Tc00.1047053509167.140 (RNA-binding protein 42 (RNA-binding motif protein 42)), Trypanosoma cruzi [Q4DQQ3]

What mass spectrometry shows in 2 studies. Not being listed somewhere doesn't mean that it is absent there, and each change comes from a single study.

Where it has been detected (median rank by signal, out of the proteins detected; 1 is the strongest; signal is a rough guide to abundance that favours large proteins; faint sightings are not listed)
amastigotes: no. 210 of 4700 (1 study)
trypomastigotes: no. 330 of 3400 (1 study)
cultured cells: no. 490 of 1900 (1 study)
cultured cells: no. 530 of 1900 (1 study)
epimastigotes: no. 2100 of 7500 (1 study)

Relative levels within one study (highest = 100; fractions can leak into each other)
amastigotes 100, trypomastigotes 76, epimastigotes 7

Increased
amastigote vs epimastigote stage [Trypanosoma cruzi CL Brener parasites]: 13-fold (n=8)